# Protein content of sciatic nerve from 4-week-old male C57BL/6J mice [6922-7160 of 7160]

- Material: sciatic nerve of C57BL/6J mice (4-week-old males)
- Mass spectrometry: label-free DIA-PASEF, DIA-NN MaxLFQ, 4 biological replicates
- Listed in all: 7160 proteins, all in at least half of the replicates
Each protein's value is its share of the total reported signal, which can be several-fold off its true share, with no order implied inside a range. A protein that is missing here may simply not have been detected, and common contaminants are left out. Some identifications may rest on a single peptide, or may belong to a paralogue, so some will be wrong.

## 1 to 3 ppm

| symbol | description |
| --- | --- |
| Aagab | Alpha- and gamma-adaptin-binding protein p34 |
| Adcy2 | Adenylate cyclase type 2 |
| Akap8l | A-kinase anchor protein 8-like |
| Akr1c18 | Aldo-keto reductase family 1 member C18 |
| Amy1 | Alpha-amylase 1 |
| Anapc10 | Anaphase-promoting complex subunit 10 |
| Asap3 | Arf-GAP with SH3 domain, ANK repeat and PH domain-containing protein 3 |
| Asb3 | Ankyrin repeat and SOCS box protein 3 |
| Atg9a | Autophagy-related protein 9A |
| Atp11b | Phospholipid-transporting ATPase IF |
| Blzf1 | Golgin-45 |
| Bnc2 | Zinc finger protein basonuclin-2 |
| Brms1l | Breast cancer metastasis-suppressor 1-like protein |
| C1qtnf2 | Complement C1q tumor necrosis factor-related protein 2 |
| C1qtnf5 | Complement C1q tumor necrosis factor-related protein 5 |
| Cacna1s | Voltage-dependent L-type calcium channel subunit alpha-1S |
| Ccndbp1 | Cyclin-D1-binding protein 1 |
| Ccp110 | Centriolar coiled-coil protein of 110 kDa |
| Cd1d1 | Antigen-presenting glycoprotein CD1d1 |
| Cd209d | CD209 antigen-like protein D |
| Cebpzos | Protein CEBPZOS |
| Coil | Coilin |
| Cptp | Ceramide-1-phosphate transfer protein |
| Cry2 | Cryptochrome-2 |
| Csrp3 | Cysteine and glycine-rich protein 3 |
| Cyp4v2 | Cytochrome P450 4V2 |
| Dennd5b | DENN domain-containing protein 5B |
| Dhx8 | ATP-dependent RNA helicase DHX8 |
| Dpagt1 | UDP-N-acetylglucosamine--dolichyl-phosphate N-acetylglucosaminephosphotransferase |
| Dsc2 | Desmocollin-2 |
| Dzip3 | E3 ubiquitin-protein ligase DZIP3 |
| Efnb2 | Ephrin-B2 |
| Ehmt1 | Histone-lysine N-methyltransferase EHMT1 |
| Epc1 | Enhancer of polycomb homolog 1 |
| Eps8l2 | Epidermal growth factor receptor kinase substrate 8-like protein 2 |
| Etv6 | Transcription factor ETV6 |
| Fabp1 | Fatty acid-binding protein, liver |
| Fam83h | Protein FAM83H |
| Fas | Tumor necrosis factor receptor superfamily member 6 |
| Fbxl2 | F-box/LRR-repeat protein 2 |
| Fbxo38 | F-box only protein 38 |
| Fra10ac1 | Protein FRA10AC1 homolog |
| Frmpd1 | FERM and PDZ domain-containing protein 1 |
| Fv1 | Friend virus susceptibility protein 1 |
| Galnt10 | Polypeptide N-acetylgalactosaminyltransferase 10 |
| Gpr107 | Protein GPR107 |
| Gpr158 | Metabotropic glycine receptor |
| H3-3a/H3-5 | Histone H3.3 |
| Hdac8 | Histone deacetylase 8 |
| Hps5 | BLOC-2 complex member HPS5 |
| Ift46 | Intraflagellar transport protein 46 homolog |
| Igfbp4 | Insulin-like growth factor-binding protein 4 |
| Inpp4b | Type II inositol 3,4-bisphosphate 4-phosphatase |
| Ints8 | Integrator complex subunit 8 |
| Itga8 | Integrin alpha-8 |
| Itgbl1 | Integrin beta-like protein 1 |
| Jsrp1 | Junctional sarcoplasmic reticulum protein 1 |
| Kcnd1 | A-type voltage-gated potassium channel KCND1 |
| Kctd16 | BTB/POZ domain-containing protein KCTD16 |
| Kit | Mast/stem cell growth factor receptor Kit |
| Klf13 | Krueppel-like factor 13 |
| Kmt2a | Histone-lysine N-methyltransferase 2A |
| Lgals12 | Galectin-12 |
| Limd2 | LIM domain-containing protein 2 |
| Lypd2 | Ly6/PLAUR domain-containing protein 2 |
| Maco1 | Macoilin |
| Malt1 | Mucosa-associated lymphoid tissue lymphoma translocation protein 1 homolog |
| Map7 | Ensconsin |
| Mcrs1 | Microspherule protein 1 |
| Med24 | Mediator of RNA polymerase II transcription subunit 24 |
| Mmrn1 | Multimerin-1 |
| Mospd1 | Motile sperm domain-containing protein 1 |
| Mpo | Myeloperoxidase |
| Mrpl34 | Large ribosomal subunit protein bL34m |
| Mrpl48 | Large ribosomal subunit protein mL48 |
| Mrps17 | Small ribosomal subunit protein uS17m |
| Mt3 | Metallothionein-3 |
| Ndor1 | NADPH-dependent diflavin oxidoreductase 1 |
| Nedd1 | Protein NEDD1 |
| Nfat5 | Nuclear factor of activated T-cells 5 |
| Nfatc2ip | NFATC2-interacting protein |
| Ninj1 | Ninjurin-1 |
| Nr2c2 | Nuclear receptor subfamily 2 group C member 2 |
| Nup210 | Nuclear pore membrane glycoprotein 210 |
| Obp1b | Odorant-binding protein 1b |
| Odf2 | Outer dense fiber protein 2 |
| Olfm2 | Noelin-2 |
| Paxx | Protein PAXX |
| Pcnx3 | Pecanex-like protein 3 |
| Pias1 | E3 SUMO-protein ligase PIAS1 |
| Pigo | GPI ethanolamine phosphate transferase 3, catalytic subunit |
| Pik3r2 | Phosphatidylinositol 3-kinase regulatory subunit beta |
| Plcl2 | Inactive phospholipase C-like protein 2 |
| Pnpla7 | Patatin-like phospholipase domain-containing protein 7 |
| Polr3b | DNA-directed RNA polymerase III subunit RPC2 |
| Ppm1k | Protein phosphatase Mn(2+)-dependent 1K |
| Ppp1r16b | Protein phosphatase 1 regulatory inhibitor subunit 16B |
| Ptprt | Receptor-type tyrosine-protein phosphatase T |
| Pusl1 | tRNA pseudouridine synthase-like 1 |
| Ralgapa2 | Ral GTPase-activating protein subunit alpha-2 |
| Recql | ATP-dependent DNA helicase Q1 |
| Rexo4 | RNA exonuclease 4 |
| Rhpn2 | Rhophilin-2 |
| Rmdn2 | Regulator of microtubule dynamics protein 2 |
| Rnaseh2b | Ribonuclease H2 subunit B |
| Rrp12 | RRP12-like protein |
| Rxra | Retinoic acid receptor RXR-alpha |
| Sh3bp5 | SH3 domain-binding protein 5 |
| Shroom1 | Protein Shroom1 |
| Ski | Ski oncogene |
| Slc30a5 | Proton-coupled zinc antiporter SLC30A5 |
| Smim4 |  |
| Snx21 | Sorting nexin-21 |
| Ssh1 | Protein phosphatase Slingshot homolog 1 |
| St3gal4 | CMP-N-acetylneuraminate-beta-galactosamide-alpha-2,3-sialyltransferase 4 |
| Strada | STE20-related kinase adapter protein alpha |
| Tbl3 | Transducin beta-like protein 3 |
| Tbpl1 | TATA box-binding protein-like 1 |
| Tbxas1 | Thromboxane-A synthase |
| Tdp2 | Tyrosyl-DNA phosphodiesterase 2 |
| Tfb1m | Dimethyladenosine transferase 1, mitochondrial |
| Timm8a1 | Mitochondrial import inner membrane translocase subunit Tim8 A |
| Tlr3 | Toll-like receptor 3 |
| Tmem260 | Protein O-mannosyl-transferase TMEM260 |
| Tnnc1 | Troponin C, slow skeletal and cardiac muscles |
| Trak1 | Trafficking kinesin-binding protein 1 |
| Treml1 | Trem-like transcript 1 protein |
| Trim65 | E3 ubiquitin-protein ligase TRIM65 |
| Trim9 | E3 ubiquitin-protein ligase TRIM9 |
| Tspan7 | Tetraspanin-7 |
| Ttc33 | Tetratricopeptide repeat protein 33 |
| Ttyh3 | Protein tweety homolog 3 |
| Ucp3 | Putative mitochondrial transporter UCP3 |
| Ulk1 | Serine/threonine-protein kinase ULK1 |
| Unc93b1 | Protein unc-93 homolog B1 |
| Urgcp | Up-regulator of cell proliferation |
| Usp48 | Ubiquitin carboxyl-terminal hydrolase 48 |
| Vstm4 | V-set and transmembrane domain-containing protein 4 |
| Wbp4 | WW domain-binding protein 4 |
| Xaf1 | XIAP-associated factor 1 |
| Zc3h13 | Zinc finger CCCH domain-containing protein 13 |
| Zeb1 | Zinc finger E-box-binding homeobox 1 |
| Zmym2 | Zinc finger MYM-type protein 2 |

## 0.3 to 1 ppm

| gene | protein name |
| --- | --- |
| Aatf | Protein AATF |
| Abcg1 | ATP-binding cassette sub-family G member 1 |
| Ackr3 | Atypical chemokine receptor 3 |
| Adcy6 | Adenylate cyclase type 6 |
| Aifm3 | Apoptosis-inducing factor 3 |
| Akap1 | A-kinase anchor protein 1, mitochondrial |
| Apbb2 | Amyloid beta precursor protein binding family B member 2 |
| Aqp7 | Aquaporin-7 |
| Atg10 | Ubiquitin-like-conjugating enzyme ATG10 |
| Bin2 | Bridging integrator 2 |
| Cacul1 | CDK2-associated and cullin domain-containing protein 1 |
| Camp | Cathelicidin antimicrobial peptide |
| Ccdc137 | Coiled-coil domain-containing protein 137 |
| Ccdc97 | Coiled-coil domain-containing protein 97 |
| Cdh6 | Cadherin-6 |
| Cela1 | Chymotrypsin-like elastase family member 1 |
| Crcp | DNA-directed RNA polymerase III subunit RPC9 |
| Ctnnd2/Pkp4 | Catenin delta-2 |
| Cyp46a1 | Cholesterol 24-hydroxylase |
| Dnajc27 | DnaJ homolog subfamily C member 27 |
| Eapp | E2F-associated phosphoprotein |
| Eif1ad | Probable RNA-binding protein EIF1AD |
| Epb41l4a | Band 4.1-like protein 4A |
| Eva1b | Protein eva-1 homolog B |
| Fam89b | Leucine repeat adapter protein 25 |
| Gdap2 | Ganglioside-induced differentiation-associated protein 2 |
| Gtpbp3 | 5-taurinomethyluridine-[tRNA] synthase subunit GTPB3, mitochondrial |
| Hmbox1 | Homeobox-containing protein 1 |
| Hpgds | Hematopoietic prostaglandin D synthase |
| Ifih1 | Interferon-induced helicase C domain-containing protein 1 |
| Ighv3-6 | Ig heavy chain V region 3-6 |
| Imp3 | U3 small nucleolar ribonucleoprotein protein IMP3 |
| Ints2 | Integrator complex subunit 2 |
| Jph1 | Junctophilin-1 |
| Kctd2/Kctd5 | BTB/POZ domain-containing protein KCTD2 |
| Kctd21 | BTB/POZ domain-containing protein KCTD21 |
| Leg1 | Protein LEG1 homolog |
| Lipt2 | Octanoyl-[acyl-carrier-protein]:protein N-octanoyltransferase LIPT2, mitochondrial |
| Lsm14b | Protein LSM14 homolog B |
| Megf8 | Multiple epidermal growth factor-like domains protein 8 |
| Metrnl | Meteorin-like protein |
| Mlkl | Mixed lineage kinase domain-like protein |
| Mrpl42 | Large ribosomal subunit protein mL42 |
| Nadsyn1 | Glutamine-dependent NAD(+) synthetase |
| Nop9 | Nucleolar protein 9 |
| Nsmce3 | Non-structural maintenance of chromosomes element 3 homolog |
| Nwd2 | NACHT and WD repeat domain-containing protein 2 |
| Nyap2 | Neuronal tyrosine-phosphorylated phosphoinositide-3-kinase adapter 2 |
| Ogfod1 | Prolyl 3-hydroxylase OGFOD1 |
| Parp10 | Protein mono-ADP-ribosyltransferase PARP10 |
| Parp2 | Poly [ADP-ribose] polymerase 2 |
| Paxip1 | PAX-interacting protein 1 |
| Pde10a | cAMP and cAMP-inhibited cGMP 3',5'-cyclic phosphodiesterase 10A |
| Pex13 | Peroxisomal membrane protein PEX13 |
| Ppil4 | Peptidyl-prolyl cis-trans isomerase-like 4 |
| Proser2 | Proline and serine-rich protein 2 |
| Ptcd2 | Pentatricopeptide repeat-containing protein 2, mitochondrial |
| Ptov1 | Prostate tumor-overexpressed gene 1 protein homolog |
| Rapgef3 | Rap guanine nucleotide exchange factor 3 |
| Rc3h1 | Roquin-1 |
| Rnf34 | E3 ubiquitin-protein ligase RNF34 |
| Rrp15 | RRP15-like protein |
| Rrp8 | Ribosomal RNA-processing protein 8 |
| Serac1 | Protein SERAC1 |
| Shc2 | SHC-transforming protein 2 |
| Slc36a4 | Neutral amino acid uniporter 4 |
| Sphk1 | Sphingosine kinase 1 |
| Stum | Protein stum homolog |
| Stx11 | Syntaxin-11 |
| Sufu | Suppressor of fused homolog |
| Svs6 | Seminal vesicle secretory protein 6 |
| Tcf7l1 | Transcription factor 7-like 1 |
| Timm10b | Mitochondrial import inner membrane translocase subunit Tim10 B |
| Tma16 | Translation machinery-associated protein 16 |
| Togaram1 | TOG array regulator of axonemal microtubules protein 1 |
| Tpgs2 | Tubulin polyglutamylase complex subunit 2 |
| Trim24 | Transcription intermediary factor 1-alpha |
| Trim35 | E3 ubiquitin-protein ligase TRIM35 |
| Tsen54 | tRNA-splicing endonuclease subunit Sen54 |
| Tysnd1 | Peroxisomal leader peptide-processing protease |
| Unc13b | Protein unc-13 homolog B |
| Usf1/Usf2 | Upstream stimulatory factor 1 |
| Wdr20 | WD repeat-containing protein 20 |
| Znf687 | Zinc finger protein 687 |

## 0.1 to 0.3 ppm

| gene name | description |
| --- | --- |
| Angpt2 | Angiopoietin-2 |
| Egfl7 | Epidermal growth factor-like protein 7 |
| Emc9 | ER membrane protein complex subunit 9 |
| Fuom | Fucose mutarotase |
| Hrh1 | Histamine H1 receptor |
| Mocos | Molybdenum cofactor sulfurase |
| Rsbn1 | Lysine-specific demethylase 9 |
| Rundc3b | RUN domain-containing protein 3B |
| Smg5 | Nonsense-mediated mRNA decay factor SMG5 |
| Sypl2 | Synaptophysin-like protein 2 |
| Tmem147 | BOS complex subunit TMEM147 |

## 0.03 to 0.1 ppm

| gene | protein |
| --- | --- |
| Rpp38 | Ribonuclease P protein subunit p38 |